**TG 20:3_40:3**

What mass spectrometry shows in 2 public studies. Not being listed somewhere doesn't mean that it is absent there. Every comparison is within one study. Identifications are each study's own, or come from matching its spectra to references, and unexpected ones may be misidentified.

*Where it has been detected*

- liver (Mus musculus) | 1 study
- liver tumor (Mus musculus) | 1 study

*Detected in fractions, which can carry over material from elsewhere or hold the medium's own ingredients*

- SH-SY5Y cells, endolysosomes (Homo sapiens) | 1 study

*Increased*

- high fat diet vs control diet, both PBS injected, in liver of adult male C57BL/6N mice: 10× (n=4)